## SAMD13 Sterile alpha motif domain-containing protein 13 in Homo sapiens

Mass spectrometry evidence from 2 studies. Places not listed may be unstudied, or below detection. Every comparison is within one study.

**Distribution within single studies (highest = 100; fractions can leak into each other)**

• PEER cells 100, SUP-B15 cells 82, P12-ICHIKAWA cells 54, MN-60 cells 54, down to MHH-CALL-4 cells 16

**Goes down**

• MG132 vs DMSO in complete medium [human HEK293T cells]: 2.3× (n=4)
• MG132 vs DMSO in cysteine-free medium [human HEK293T cells]: 2.8× (n=4)
• MLN4924 vs DMSO in cysteine-free medium [human HEK293T cells]: 1.7× (n=4)